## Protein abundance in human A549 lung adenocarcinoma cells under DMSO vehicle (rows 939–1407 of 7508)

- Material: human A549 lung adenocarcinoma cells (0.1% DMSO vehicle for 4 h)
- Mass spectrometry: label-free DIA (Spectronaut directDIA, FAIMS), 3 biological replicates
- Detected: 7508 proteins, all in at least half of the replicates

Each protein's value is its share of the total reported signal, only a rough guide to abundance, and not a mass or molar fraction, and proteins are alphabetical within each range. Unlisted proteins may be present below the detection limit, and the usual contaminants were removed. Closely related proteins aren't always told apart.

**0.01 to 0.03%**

- AACS
- ABCC3
- ABCD3
- ABCE1
- ABCF1
- ABHD10
- ACIN1
- ACO2
- ACSL4
- ACTR3B
- AGK
- AHCYL2
- AIMP2
- AKR1A1
- ANXA13
- AP1G1
- AP1M1
- AP2A1
- AP2A2
- APEH
- APOL2
- APRT
- ARF4
- ARL1
- ARL3
- ARL8B
- ATAD3A
- ATOX1
- ATP1B1
- ATP2B1
- ATP5F1D
- ATP5ME
- ATP5MG
- ATP5MK
- ATP6V0D1
- ATP6V1A
- ATP6V1B1
- ATP6V1E1
- AVEN
- B4GALT1
- BOP1
- BRD2
- BRIX1
- BUD31
- BYSL
- C1QBP
- CAPG
- CARHSP1
- CARS1
- CAT
- CAV1
- CCDC124
- CDC27
- CDC5L
- CDK1
- CDV3
- CELF1
- CERS2
- CHCHD2
- CHCHD3
- CHD4
- CIAPIN1
- CKAP5
- CLIC4
- CLINT1
- CLPTM1
- CNN3
- CNOT1
- COASY
- COLGALT1
- COPE
- CPS1
- CPSF6
- CPSF7
- CPT1A
- CRK
- CSNK2A1
- CSNK2B
- CTBP1
- CTNNBL1
- CTNND1
- CTSL
- CXCL5
- CYB5B
- CYFIP1
- CYTH2
- DAZAP1
- DBI
- DBNL
- DCTN2
- DCUN1D4
- DCUN1D5
- DCXR
- DDX18
- DDX19A
- DDX23
- DDX39B
- DDX3X
- DDX42
- DDX46
- DECR1
- DENR
- DHFR
- DIAPH1
- DLAT
- DLG5
- DNAJA2
- DNAJB11
- DNAJC13
- DNAJC7
- DNAJC9
- DNPH1
- DPP3
- DSG2
- DYNC1LI1
- EBNA1BP2
- ECI1
- ECPAS
- EDF1
- EEF1A2
- EEF1E1
- EFHD2
- EFL1
- EHD1
- EHD2
- EHD3
- EIF1AX
- EIF1B
- EIF2B1
- EIF3G
- EIF3J
- EIF3M
- EMC7
- EML4
- EPB41L1
- EPS8L2
- ERGIC1
- FADS1
- FAM120A
- FDFT1
- FGF2
- FH
- FKBP2
- FKBP9
- FLII
- FLOT1
- FLOT2
- FXR1
- GALK1
- GALNT7
- GAR1
- GBE1
- GDI1
- GGT1
- GLG1
- GMFB
- GNA13
- GNE
- GNL3
- GNS
- GPD2
- GPS1
- GRB2
- GRHPR
- GRPEL1
- GSTK1
- H1-10
- HCFC1
- HERC5
- HEXA
- HEXB
- HMOX2
- HSD17B12
- HSDL2
- HTATIP2
- HUWE1
- IDH3B
- IGBP1
- IGF2R
- ILK
- IMPA1
- INF2
- IRGQ
- ISG20
- ITGA5
- ITGAV
- ITPA
- KLC1
- KPNA4
- KPNA6
- LAP3
- LARP4
- LBR
- LENG9
- LETM1
- LGALS3BP
- LIG3
- LMNB2
- LNPEP
- LONP1
- LSS
- LUC7L2
- M6PR
- MAGED2
- MAGOH
- MANF
- MAPK3
- MAPRE3
- MATR3
- MBNL1
- MBOAT7
- MCM4
- MCM7
- ME2
- METAP2
- MLEC
- MLPH
- MRPL15
- MRPL16
- MRPL19
- MRPL41
- MRPL58
- MRPS23
- MRPS34
- MSH2
- MTREX
- MTUS1
- MYO15B
- MYO18A
- NAA25
- NACA
- NAGK
- NAT10
- NCBP1
- NCLN
- NDUFA4
- NDUFA9
- NDUFAF2
- NDUFB3
- NDUFS2
- NDUFS3
- NDUFS8
- NEDD8
- NENF
- NHP2
- NIP7
- NIT1
- NIT2
- NKRF
- NLRP2
- NOC2L
- NOP16
- NOP56
- NOP58
- NPC1
- NPLOC4
- NRDC
- NSA2
- NSUN2
- NT5C2
- NT5E
- NTMT1
- NUDC
- NUDT21
- NUDT5
- NUMA1
- NUP155
- NVL
- OAT
- OCIAD1
- OCIAD2
- OSBP
- OXSR1
- PABPN1
- PAIP1
- PAK2
- PAPSS1
- PARP1
- PARP4
- PCMT1
- PCYOX1
- PDHA1
- PFDN2
- PFN2
- PGAM5
- PGM2L1
- PGM3
- PGP
- PIP4K2C
- PITPNB
- PLD3
- PLOD3
- PLSCR1
- PMVK
- PNPT1
- POFUT1
- POLR1C
- POLR3C
- PPID
- PPIF
- PPIH
- PPME1
- PPP1R12A
- PQBP1
- PRKAR1A
- PRKAR2A
- PRPF19
- PRPF40A
- PRPS1
- PRXL2A
- PSMA5
- PSMB3
- PSMB4
- PSMD6
- PSMD9
- PSPH
- PTPA
- PTPN1
- PTPN11
- PTRH2
- PUM3
- PVR
- QARS1
- RAB21
- RAB27A
- RAB43
- RABIF
- RAD50
- RALB
- RANBP2
- RANGAP1
- RBBP7
- RBM25
- RBM4
- RBM8A
- RCN2
- RDH11
- REXO2
- RHEB
- RNF213
- RO60
- RPA2
- RPL19
- RPL31
- RPL36A
- RPLP2
- RPS27L
- RPS6KA3
- RRP1
- RSU1
- S100A13
- SARS1
- SARS2
- SART3
- SCARB1
- SCO1
- SDHA
- SEC13
- SEC23A
- SEC23IP
- SEC61B
- SERPINB9
- SERPINH1
- SF1
- SF3A3
- SF3B3
- SF3B6
- SH3BGRL
- SH3BGRL3
- SH3KBP1
- SIPA1L3
- SKIC8
- SLC25A10
- SLC25A11
- SLC25A12
- SLC25A4
- SLK
- SMARCA1
- SMC1A
- SMC2
- SNRPD1
- SNRPE
- SNX1
- SNX12
- SNX2
- SNX4
- SOAT1
- SOD1
- SQSTM1
- SRC
- SRI
- SRP72
- SRRM2
- SSH3
- STAT3
- STAU1
- STIM1
- STOML2
- STRN3
- STUB1
- SUGT1
- SULT1A3/SULT1A4
- SURF4
- SYNGR2
- TARS3
- TBCK
- TCERG1
- TCOF1
- TECR
- THRAP3
- TIMM50
- TIPRL
- TJP1
- TMEM109
- TMEM167A
- TMEM33
- TMEM43
- TNKS1BP1
- TOMM40
- TPR
- TRAPPC3
- TRIM25
- TTLL12
- TXLNA
- U2AF1
- UBA6
- UBAP2L
- UBLCP1
- UBQLN1
- UBR4
- UFC1
- UGGT1
- UMPS
- UPF1
- UQCRB
- USP9X
- UTP14A
- VPS26A
- VTA1
- WBP11
- WBP2
- WDR18
- WDR77
- ZNF207

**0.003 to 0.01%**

- AP3M1
- ARL2
- ATXN10
- BAG2
- BTF3
- DHX15
- EBP
- EHD4
- EIF2AK2
- HMGB2
- ITPR3
- MRPS16
- MRPS22
- MTPN
- OGA
- POLDIP2
- PREP
- PRKAA1
- SERPINB8
- SMARCA5
- SORD
- TES
- TMED5
- UBE2Z
- VPS4B